Yersinia pestis msrP – Protein-methionine-sulfoxide reductase catalytic subunit MsrP

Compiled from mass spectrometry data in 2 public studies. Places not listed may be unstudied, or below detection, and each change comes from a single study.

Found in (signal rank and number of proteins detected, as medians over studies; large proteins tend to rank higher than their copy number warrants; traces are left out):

- cultured cells [#580 of 1600 (1 study)]
- flea proventriculus (Yersinia pestis with Xenopsylla cheopis) [#720 of 1300 (1 study)]

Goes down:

- hdfR deletion vs wild type, grown at 37 °C [Yersinia pestis KIM10+ grown in LB broth at 37 °C to mid-exponential phase]: 1.6× (n=5)